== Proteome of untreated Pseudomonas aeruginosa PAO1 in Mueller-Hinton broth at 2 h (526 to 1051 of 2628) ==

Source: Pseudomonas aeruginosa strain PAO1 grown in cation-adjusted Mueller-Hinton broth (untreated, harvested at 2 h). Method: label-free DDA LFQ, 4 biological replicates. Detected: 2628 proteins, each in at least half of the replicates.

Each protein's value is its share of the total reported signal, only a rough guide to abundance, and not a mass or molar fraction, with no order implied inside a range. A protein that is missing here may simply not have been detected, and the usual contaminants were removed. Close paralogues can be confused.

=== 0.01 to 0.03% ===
Gene	Protein name
ackA	Acetate kinase
adhC	S-(hydroxymethyl)glutathione dehydrogenase
aer	Methyl-accepting chemotaxis protein Aer
aguA	Agmatine deiminase
algB	Alginate biosynthesis transcriptional regulatory protein AlgB
algU	RNA polymerase sigma-H factor
amgK	N-acetylmuramate/N-acetylglucosamine kinase
amgR	DNA-binding dual transcriptional regulator OmpR
amn	AMP nucleosidase
anr	Transcriptional activator protein anr
aotP	Arginine/ornithine transport ATP-binding protein AotP
apaH	Bis(5'-nucleosyl)-tetraphosphatase, symmetrical
apeB	Probable M18 family aminopeptidase 2
argA	Amino-acid acetyltransferase
argF	Ornithine carbamoyltransferase, anabolic
aroC	Chorismate synthase
aroQ1	3-dehydroquinate dehydratase 1
aruG	Arginine N-succinyltransferase subunit beta
aspP	ADP-ribose pyrophosphatase
astB	N-succinylarginine dihydrolase
astD	N-succinylglutamate 5-semialdehyde dehydrogenase
atpE	ATP synthase subunit c
bauC	Malonate-semialdehyde dehydrogenase
betB	NAD/NADP-dependent betaine aldehyde dehydrogenase
bkdA2	2-oxoisovalerate dehydrogenase subunit beta
bkdB	Lipoamide acyltransferase component of branched-chain alpha-keto acid dehydrogenase complex
ccoN1	cytochrome-c oxidase
ccoN2	cytochrome-c oxidase
cheB1	Protein-glutamate methylesterase/protein-glutamine glutaminase 1
cheR1	Chemotaxis protein methyltransferase 1
cheY	Chemotaxis protein CheY
clpV1	AAA+ ATPase ClpV1
cmpX	
coaC	Coenzyme A biosynthesis bifunctional protein CoaBC
coaD	Phosphopantetheine adenylyltransferase
cpoB	Cell division coordinator CpoB
ctpM	Methyl-accepting chemotaxis protein CtpM
cycH	Cytochrome c-type biogenesis protein CycH
cysB	Transcriptional regulator CysB
cysE	serine O-acetyltransferase
cysK	Cysteine synthase
cysM	Cysteine synthase B
cysNC	Bifunctional enzyme CysN/CysC
cysP	Thiosulfate-binding protein
darP	Dual-action ribosomal maturation protein DarP
dbpA	RNA helicase DbpA
dcd	dCTP deaminase
ddlB	D-alanine--D-alanine ligase B
dhcB	3-oxoadipate CoA-transferase
dnaB	Replicative DNA helicase
dnaX	DNA polymerase III subunit gamma/tau
dsbA	Thiol:disulfide interchange protein DsbA
dsbC	Thiol:disulfide interchange protein
dxs	1-deoxy-D-xylulose-5-phosphate synthase
eagT6	Effector EagT6
engB	Probable GTP-binding protein EngB
era	GTPase Era
erdR	Response regulator ErdR
estA	Esterase EstA
fdx	2Fe-2S ferredoxin
fdxA	Ferredoxin 1
fecA	Fe(III) dicitrate transport protein FecA
fgtA	Flagellar glycosyl transferase, FgtA
fimL	Scaffold protein FimL
fimW	Cyclic-di-GMP receptor FimW
fimX	FimX
fklB	Peptidyl-prolyl cis-trans isomerase
fliM	Flagellar motor switch protein FliM
fmt	Methionyl-tRNA formyltransferase
fpvA	Ferripyoverdine receptor
fruI	phosphoenolpyruvate--protein phosphotransferase
ftsK	DNA translocase FtsK
fumC1	Fumarate hydratase class II 1
fumC2	Fumarate hydratase class II 2
gcvH2	Glycine cleavage system H protein 2
gcvT2	aminomethyltransferase
ggt	Glutathione hydrolase proenzyme
glnK	Nitrogen regulatory protein P-II 2
gmk	Guanylate kinase
gor	Glutathione reductase
gpsA	Glycerol-3-phosphate dehydrogenase [NAD(P)+]
grx	Glutaredoxin
gshB	Glutathione synthetase
hemA	Glutamyl-tRNA reductase
hemC	Porphobilinogen deaminase
hemE	Uroporphyrinogen decarboxylase
hemF	Oxygen-dependent coproporphyrinogen-III oxidase
hemH	Ferrochelatase
hisB	Imidazoleglycerol-phosphate dehydratase
hisC1	Histidinol-phosphate aminotransferase 1
hisF1	Imidazole glycerol phosphate synthase subunit hisF1
hisG	ATP phosphoribosyltransferase
hslO	33 kDa chaperonin
hslV	ATP-dependent protease subunit HslV
hupA	DNA-binding protein HU-alpha
ibpA	Heat-shock protein IbpA
ilvH	Acetolactate synthase small subunit
imm2	Pyocin-S2 immunity protein
ispB	Octaprenyl diphosphate synthase
ispH	4-hydroxy-3-methylbut-2-enyl diphosphate reductase
kdpC	Potassium-transporting ATPase KdpC subunit
kdsD	Arabinose 5-phosphate isomerase KdsD
ldcA	Lysine decarboxylase LdcA
lepB	Signal peptidase I
leuB	3-isopropylmalate dehydrogenase
lipA	Lipoyl synthase
liuA	Isovaleryl-CoA dehydrogenase, mitochondrial
lnt	Apolipoprotein N-acyltransferase
lolA	Outer-membrane lipoprotein carrier protein
lpdV	Dihydrolipoyl dehydrogenase
lptF	Lipotoxon F, LptF
lptH	Lipopolysaccharide export system protein LptH
lpxA	Acyl-[acyl-carrier-protein]--UDP-N-acetylglucosamine O-acyltransferase
maiA	Maleylacetoacetate isomerase
metH	Methionine synthase
metXS	Homoserine O-succinyltransferase
metY	Homocysteine synthase
metZ	O-succinylhomoserine sulfhydrylase
mexD	Efflux pump membrane transporter
mfd	Transcription-repair-coupling factor
miaB	tRNA-2-methylthio-N(6)-dimethylallyladenosine synthase
minE	Cell division topological specificity factor
mliC	Membrane-bound lysozyme inhibitor of C-type lysozyme
mnmA	tRNA-specific 2-thiouridylase MnmA
mnmG	tRNA uridine 5-carboxymethylaminomethyl modification enzyme MnmG
moaB2	Molybdenum cofactor biosynthesis protein B
mrcA	Penicillin-binding protein 1A
msbA	ATP-dependent lipid A-core flippase
mtnA	Methylthioribose-1-phosphate isomerase
murC	UDP-N-acetylmuramate--L-alanine ligase
murD	UDP-N-acetylmuramoylalanine--D-glutamate ligase
murE	UDP-N-acetylmuramoyl-L-alanyl-D-glutamate--2,6-diaminopimelate ligase
murF	UDP-N-acetylmuramoyl-tripeptide--D-alanyl-D-alanine ligase
murG	UDP-N-acetylglucosamine--N-acetylmuramyl-(pentapeptide) pyrophosphoryl-undecaprenol N-acetylglucosamine transferase
mutL	DNA mismatch repair protein MutL
nadA	Quinolinate synthase
nagZ	Beta-hexosaminidase
nirS	Nitrite reductase
nmoA	Nitronate monooxygenase
nqrC	Na(+)-translocating NADH-quinone reductase subunit C
nrdJa	Vitamin B12-dependent ribonucleotide reductase
nuoE	NADH-quinone oxidoreductase subunit E
nuoI	NADH-quinone oxidoreductase subunit I
nusB	Transcription antitermination protein NusB
opgH	Glucans biosynthesis glucosyltransferase H
oprB	Porin B
oprH	PhoP/Q and low Mg2+ inducible outer membrane protein H1
oxyR	OxyR
PA0020	LysM domain-containing protein
PA0039	DUF1161 domain-containing protein
PA0045	Curli production assembly/transport component CsgG
PA0102	Carbonic anhydrase
PA0277	Peptidase M48 domain-containing protein
PA0308	Serine aminopeptidase S33 domain-containing protein
PA0315	DUF4399 domain-containing protein
PA0318	Fumarylacetoacetase-like C-terminal domain-containing protein
PA0354	Uncharacterized protein
PA0371	Insulinase family protein
PA0372	Probable zinc protease
PA0388	DUF4426 domain-containing protein
PA0399	Cysteine synthase B
PA0446	CoA transferase
PA0449	HotDog ACOT-type domain-containing protein
PA0537	LemA family protein
PA0622	Probable bacteriophage protein
PA0745	Probable enoyl-CoA hydratase/isomerase
PA0758	HDOD domain-containing protein
PA0856	DUF2059 domain-containing protein
PA0937	DUF2058 domain-containing protein
PA0938	Chain-length determining protein
PA0943	Dehydrogenase
PA0946	DUF2066 domain-containing protein
PA0950	Arsenate reductase
PA0959	HIT domain-containing protein
PA1202	Probable hydrolase
PA1293	Strictosidine synthase conserved region domain-containing protein
PA1339	Amino acid ABC transporter ATP binding protein
PA1341	Amino acid ABC transporter membrane protein
PA1372	DNA 3'-5' helicase II
PA1440	YecA family protein
PA1520	Probable transcriptional regulator
PA1601	Probable aldehyde dehydrogenase
PA1677	Isochorismatase-like domain-containing protein
PA1689	Sulfatase N-terminal domain-containing protein
PA1742	Probable amidotransferase
PA1748	Probable enoyl-CoA hydratase/isomerase
PA1766	ATP-grasp domain-containing protein
PA1772	Putative 4-hydroxy-4-methyl-2-oxoglutarate aldolase
PA1789	UspA domain-containing protein
PA1830	SCP2 domain-containing protein
PA1964	Probable ATP-binding protein YbiT
PA2044	Cysteine protease
PA2204	Probable binding protein component of ABC transporter
PA2323	Probable glyceraldehyde-3-phosphate dehydrogenase
PA2462	Filamentous haemagglutinin FhaB/tRNA nuclease CdiA-like TPS domain-containing protein
PA2483	Luciferase-like monooxygenase
PA2540	Bifunctional alpha/beta hydrolase/class I SAM-dependent methyltransferase
PA2541	Probable CDP-alcohol phosphatidyltransferase
PA2553	Probable acyl-CoA thiolase
PA2582	ProQ/FinO domain-containing protein
PA2630	JmjC domain-containing protein
PA2699	Amidohydrolase 3 domain-containing protein
PA2707	AAA+ ATPase domain-containing protein
PA2734	Restriction endonuclease subunit S
PA2770	Uncharacterized isomerase PA2770
PA2798	Probable two-component response regulator
PA2805	Chromosome partitioning protein ParA
PA2815	Acyl-coenzyme A dehydrogenase
PA2817	Dehydrogenase
PA2823	Uncharacterized protein
PA2828	Glutamate-pyruvate aminotransferase AlaA
PA2854	L,D-TPase catalytic domain-containing protein
PA2867	Probable chemotaxis transducer
PA2973	Probable peptidase
PA2980	UPF0434 protein PA2980
PA3004	S-methyl-5'-thioinosine phosphorylase
PA3031	Lipoprotein YgdI/YgdR-like SH3-like domain-containing protein
PA3040	DUF883 domain-containing protein
PA3190	Probable sugar-binding periplasmic protein
PA3270	N-acetyltransferase domain-containing protein
PA3297	RNA helicase
PA3302	MaoC-like domain-containing protein
PA3313	Solute-binding protein family 3/N-terminal domain-containing protein
PA3349	Probable chemotaxis protein
PA3435	Uncharacterized protein PA3435
PA3466	Probable ATP-dependent RNA helicase
PA3539	UPF0246 protein PA3539
PA3602	Glutamate synthase domain-containing protein
PA3611	Secreted protein
PA3613	Xylulose 5-phosphate/Fructose 6-phosphate phosphoketolase N-terminal domain-containing protein
PA3614	MBL fold metallo-hydrolase
PA3659	Probable aminotransferase
PA3728	AAA family ATPase
PA3732	DUF2170 family protein
PA3804	HTH cro/C1-type domain-containing protein
PA3836	ABC transporter substrate-binding protein
PA3849	Nucleoid-associated protein PA3849
PA3925	Probable acyl-CoA thiolase
PA3981	PhoH-like protein
PA3983	Magnesium and cobalt efflux protein CorC
PA3998	UPF0250 protein PA3998
PA4068	Probable epimerase
PA4115	Pyrimidine/purine nucleotide 5'-monophosphate nucleosidase
PA4163	Amidase domain-containing protein
PA4322	AAA+ ATPase domain-containing protein
PA4372	Imelysin-like domain-containing protein
PA4388	Uncharacterized protein
PA4400	8-oxo-dGTP diphosphatase
PA4426	BON domain-containing protein
PA4434	Protein tas
PA4454	Mce/MlaD domain-containing protein
PA4465	Nucleotide-binding protein PA4465
PA4491	DUF2138 domain-containing protein
PA4495	DUF541 domain-containing protein
PA4558	Peptidyl-prolyl cis-trans isomerase
PA4621	Probable oxidoreductase
PA4633	Probable chemotaxis transducer
PA4636	Phospholipid/glycerol acyltransferase domain-containing protein
PA4642	Aminopeptidase
PA4675	Ferric aerobactin receptor
PA4676	Carbonic anhydrase
PA4735	DUF748 domain-containing protein
PA4842	DUF2333 family protein
PA4853	Putative Fis-like DNA-binding protein
PA4907	Probable short-chain dehydrogenase
PA4961	Histidine kinase
PA4963	ABC-type transport auxiliary lipoprotein component domain-containing protein
PA4974	Probable outer membrane protein
PA5001	Spore protein YkvP/CgeB glycosyl transferase-like domain-containing protein
PA5004	Probable glycosyl transferase
PA5130	Rhodanese domain-containing protein
PA5209	CYTH domain-containing protein
PA5225	UPF0149 protein PA5225
PA5252	Probable ATP-binding protein YheS
PA5257	HemY N-terminal domain-containing protein
PA5303	RidA family protein
PA5436	Biotin carboxylase
PA5441	Outer membrane assembly lipoprotein YfiO
PA5445	Probable coenzyme A transferase
PA5464	Uncharacterized protein
PA5507	Isochorismatase-like domain-containing protein
panD	Aspartate 1-decarboxylase
parE	DNA topoisomerase 4 subunit B
pchD	Pyochelin synthase PchD
pchF	Pyochelin synthetase PchF
pctB	Methyl-accepting chemotaxis protein PctB
pgi	Glucose-6-phosphate isomerase
phaF	Polyhydroxyalkanoate synthesis protein PhaF
pheA	Bifunctional chorismate mutase/prephenate dehydratase
phzF1	Trans-2,3-dihydro-3-hydroxyanthranilate isomerase
pilF	Type IV pilus assembly protein PilF
pilG	Protein PilG
pilM	Type IV pilus inner membrane component PilM
pilY1	Type IV pilus biogenesis factor PilY1
pmbA	PmbA protein
pmpR	Transcriptional regulatory protein PmpR
pncB1	Nicotinate phosphoribosyltransferase 1
potA	Spermidine/putrescine import ATP-binding protein PotA
ppk2	GDP-polyphosphate phosphotransferase
ppnP	Pyrimidine/purine nucleoside phosphorylase
prc	Periplasmic tail-specific protease
proB	Glutamate 5-kinase
psd	Phosphatidylserine decarboxylase proenzyme
pslB	Alginate biosynthesis protein AlgA
pslE	PslE
ptsN	Nitrogen regulatory protein
ptsP	phosphoenolpyruvate--protein phosphotransferase
purE	N5-carboxyaminoimidazole ribonucleotide mutase
purK	N5-carboxyaminoimidazole ribonucleotide synthase
purT	Formate-dependent phosphoribosylglycinamide formyltransferase
putP	Sodium/proline symporter
pvdA	L-ornithine N(5)-monooxygenase
pxpA2	5-oxoprolinase subunit A 2
pyrB	Aspartate carbamoyltransferase catalytic subunit
pyrC	Dihydroorotase
pyrC'	Dihydroorotase-like protein
pyrD	Dihydroorotate dehydrogenase (quinone)
pyrF	Orotidine 5'-phosphate decarboxylase
pyrR	Bifunctional protein PyrR
rbfA	Ribosome-binding factor A
relA	GTP pyrophosphokinase
rhdA	Thiosulfate sulfurtransferase
ribA	GTP cyclohydrolase-2
rimO	Ribosomal protein uS12 methylthiotransferase RimO
rlmB	23S rRNA (guanosine-2'-O-)-methyltransferase RlmB
rlmL	Ribosomal RNA large subunit methyltransferase K/L
rlmN	Dual-specificity RNA methyltransferase RlmN
rmlC	dTDP-4-dehydrorhamnose 3,5-epimerase
rmlD	dTDP-4-dehydrorhamnose reductase
rnk	Nucleoside diphosphate kinase regulator
rnt	Ribonuclease T
roxR	RoxR
rpe	Ribulose-phosphate 3-epimerase
rph	Ribonuclease PH
rpiA	Ribose-5-phosphate isomerase A
rpoN	RNA polymerase sigma-54 factor
rsfS	Ribosomal silencing factor RsfS
rsmI	Ribosomal RNA small subunit methyltransferase I
sdhD	Succinate dehydrogenase hydrophobic membrane anchor subunit
selD	Selenide, water dikinase
slyD	Peptidyl-prolyl cis-trans isomerase
speA	Biosynthetic arginine decarboxylase
speC	ornithine decarboxylase
spuB	Probable glutamine synthetase
spuE	Spermidine-binding periplasmic protein SpuE
spuF	Spermidine/putrescine import ATP-binding protein PotA
surE	5'-nucleotidase SurE
tgt	Queuine tRNA-ribosyltransferase
thiD	hydroxymethylpyrimidine kinase
thiG	Thiazole synthase
thiI	tRNA sulfurtransferase
tolR	Tol-Pal system protein TolR
trhO	tRNA uridine(34) hydroxylase
trmA	tRNA/tmRNA (uracil-C(5))-methyltransferase
trmB	tRNA (guanine-N(7)-)-methyltransferase
trpB	Tryptophan synthase beta chain
trpE	Anthranilate synthase component 1
truB	tRNA pseudouridine synthase B
tse1	Peptidoglycan amidase Tse1
tssB1	Type VI secretion system sheath protein TssB1
tssK1	Type VI secretion system baseplate component TssK1
ubiB	Probable protein kinase UbiB
ubiG	Ubiquinone biosynthesis O-methyltransferase
ung	Uracil-DNA glycosylase
upp	Uracil phosphoribosyltransferase
uup	ATP-binding protein Uup
uvrD	DNA helicase II
wbpG	LPS biosynthesis protein WbpG
wbpJ	Probable glycosyl transferase WbpJ
wbpM	Nucleotide sugar epimerase/dehydratase WbpM
wzt	ABC subunit of A-band LPS efflux transporter
wzz	O-antigen chain length regulator
xseB	Exodeoxyribonuclease 7 small subunit
zwf	Glucose-6-phosphate 1-dehydrogenase

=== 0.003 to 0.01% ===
Gene	Protein name
algQ	Transcriptional regulatory protein AlgQ
alkT	Rubredoxin-NAD(+) reductase
astE	Succinylglutamate desuccinylase
clpP2	ATP-dependent Clp protease proteolytic subunit 2
codA	Cytosine deaminase
coq7	3-demethoxyubiquinol 3-hydroxylase
cysG	Siroheme synthase
cysZ	Sulfate transporter CysZ
dadX	Alanine racemase, catabolic
dapE	Succinyl-diaminopimelate desuccinylase
dapF	Diaminopimelate epimerase
dctP	C4-dicarboxylate-binding periplasmic protein DctP
dnaQ	DNA polymerase III subunit epsilon
erpA	Iron-sulfur cluster insertion protein ErpA
fleN	Antiactivator FleN
fliD	B-type flagellar hook-associated protein 2
folC	Dihydrofolate synthase/folylpolyglutamate synthase
folP	Dihydropteroate synthase
gbuA	Guanidinobutyrase
gcvT	Aminomethyltransferase
gloA	Lactoylglutathione lyase
gloA1	Lactoylglutathione lyase
glpK2	Glycerol kinase 2
gltP	Probable proton/glutamate-aspartate symporter
gshA	Glutamate--cysteine ligase
htpX	Protease HtpX
metN2	Methionine import ATP-binding protein MetN 2
minC	Probable septum site-determining protein MinC
mmsA	Methylmalonate-semialdehyde dehydrogenase [acylating]
mnmC	tRNA 5-methylaminomethyl-2-thiouridine biosynthesis bifunctional protein MnmC
mpl	UDP-N-acetylmuramate--L-alanyl-gamma-D-glutamyl-meso-2,6-diaminoheptandioate ligase
mrcB	Penicillin-binding protein 1B
mscL	Large-conductance mechanosensitive channel
msuD	Methanesulfonate monooxygenase
mtnD	Acireductone dioxygenase
mucA	Sigma factor AlgU negative regulatory protein
mucB	Sigma factor AlgU regulatory protein MucB
nadC	Nicotinate-nucleotide pyrophosphorylase [carboxylating]
nrdJb	ribonucleoside-diphosphate reductase
PA0126	Lipoprotein
PA0314	L-cysteine transporter of ABC system FliY
PA0335	Histidinol-phosphatase
PA0469	PPM-type phosphatase domain-containing protein
PA0508	3-methylmercaptopropionyl-CoA dehydrogenase
PA0623	Probable bacteriophage protein
PA0660	Uncharacterized protein
PA0754	Tripartite tricarboxylate transporter substrate binding protein
PA0759	Folate-binding protein
PA0891	Succinylglutamate desuccinylase/Aspartoacylase catalytic domain-containing protein
PA0961	Probable cold-shock protein
PA1014	Probable glycosyl transferase
PA1064	Lipoprotein
PA1127	Probable oxidoreductase
PA1171	Probable transglycolase
PA1222	Membrane-bound lytic murein transglycosylase A
PA1228	Uncharacterized protein
PA1551	Probable ferredoxin
PA1768	Retropepsin-like aspartic endopeptidase domain-containing protein
PA1791	Band 7 domain-containing protein
PA1828	Probable short-chain dehydrogenase
PA1837	DUF934 domain-containing protein
PA1913	Uncharacterized protein
PA1969	Peptidase inhibitor I78 family protein
PA2116	Putative hydro-lyase PA2116
PA2197	Enoyl reductase (ER) domain-containing protein
PA2378	Probable aldehyde dehydrogenase
PA2491	Probable oxidoreductase
PA2552	3-sulfinopropanoyl-CoA desulfinase
PA2778	Peptidase C39-like domain-containing protein
PA2911	Probable TonB-dependent receptor
PA2957	Probable transcriptional regulator
PA3003	Peptidoglycan-binding protein CsiV
PA3020	Probable soluble lytic transglycosylase
PA3022	MOSC domain-containing protein
PA3046	DUF469 domain-containing protein
PA3173	Probable short-chain dehydrogenase
PA3208	Putative NAD(P)H nitroreductase
PA3256	Probable oxidoreductase
PA3295	Probable HIT family protein
PA3312	Probable 3-hydroxyisobutyrate dehydrogenase
PA3356	GS catalytic domain-containing protein
PA3453	UPF0502 protein PA3453
PA3468	Mechanosensing system component YbdG
PA3675	DUF4197 domain-containing protein
PA3798	Probable aminotransferase
PA3838	Probable ATP-binding component of ABC transporter
PA3859	Carboxylesterase
PA3865	Probable amino acid binding protein
PA3950	DEAD-box ATP-dependent RNA helicase RhpA
PA3965	Probable transcriptional regulator
PA3972	Probable acyl-CoA dehydrogenase
PA3992	Lytic murein transglycosylase
PA4015	MaoC-like domain-containing protein
PA4058	Lipoprotein
PA4154	SH3b domain-containing protein
PA4199	3-methylmercaptopropionyl-CoA dehydrogenase
PA4317	Transmembrane protein
PA4360	Chromosome segregation ATPase
PA4394	Small-conductance mechanosensitive channel
PA4440	Thioesterase domain-containing protein
PA4458	3-deoxy-D-manno-octulosonate 8-phosphate phosphatase KdsC
PA4474	Metalloprotease TldD
PA4606	CstA N-terminal domain-containing protein
PA4615	ferredoxin--NADP(+) reductase
PA4689	Mce/MlaD domain-containing protein
PA4715	Probable aminotransferase
PA4753	Probable RNA-binding protein PA4753
PA4923	Cytokinin riboside 5'-monophosphate phosphoribohydrolase
PA4960	Phosphoserine phosphatase
PA4972	DUF3298 domain-containing protein
PA4991	Probable FAD-dependent oxidoreductase PA4991
PA5027	UspA domain-containing protein
PA5052	SPOR domain-containing protein
PA5153	Amino acid (Lysine/arginine/ornithine/histidine/octopine) ABC transporter periplasmic binding protein
PA5190	Probable nitroreductase
PA5217	Probable binding protein component of ABC iron transporter PA5217
PA5232	Multidrug resistance protein MdtA-like alpha-helical hairpin domain-containing protein
PA5343	NAD-dependent epimerase/dehydratase domain-containing protein
PA5422	Putative glucose-6-phosphate 1-epimerase
PA5438	Probable transcriptional regulator
PA5472	Amino acid abc transporter substrate-binding paat family protein
PA5475	Acetyltransferase PA5475
pdxH	Pyridoxine/pyridoxamine 5'-phosphate oxidase
phhA	Phenylalanine-4-hydroxylase
pilN	Type IV pilus inner membrane component PilN
ppx	Exopolyphosphatase
pslD	PslD
pta	Phosphate acetyltransferase
pvdL	PvdL
qor	Quinone oxidoreductase
radA	DNA repair protein RadA
rimM	Ribosome maturation factor RimM
rimP	Ribosome maturation factor RimP
rsmA	Ribosomal RNA small subunit methyltransferase A
rsmB	Ribosomal RNA small subunit methyltransferase B
smpB	SsrA-binding protein
soj	Chromosome partitioning protein Soj
sseA	Probable 3-mercaptopyruvate sulfurtransferase
sspA	Stringent starvation protein A
tatA	Sec-independent protein translocase protein TatA
thiC	Phosphomethylpyrimidine synthase
thyA	Thymidylate synthase
trkA	Trk system potassium uptake protein TrkA
trpA	Tryptophan synthase alpha chain
trpC	Indole-3-glycerol phosphate synthase
tssM1	Type VI secretion system component TssM1
ubiD	3-octaprenyl-4-hydroxybenzoate carboxy-lyase
UPI000188FFEF	
uvrB	UvrABC system protein B
wbpD	UDP-2-acetamido-3-amino-2,3-dideoxy-D-glucuronate N-acetyltransferase
wbpH	Probable glycosyltransferase WbpH
wspA	Probable chemotaxis transducer